## GrpB family protein (SAUSA300_0723), Staphylococcus aureus

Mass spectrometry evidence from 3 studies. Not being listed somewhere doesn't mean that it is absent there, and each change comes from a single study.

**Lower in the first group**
• 6 µM L15 (5 h) vs DMSO, in Staphylococcus aureus USA300 Lac (JE2) cells: 2.2-fold (n=4)
• 16 h vs 3 h of growth, in cells of Staphylococcus aureus USA300 LAC grown in TSB: 2.7-fold (n=4)
• growth on bovine serum vs growth on BHI, in Staphylococcus aureus JE2 (MRSA) cultures grown on agar: quantified only in BHI (n=5)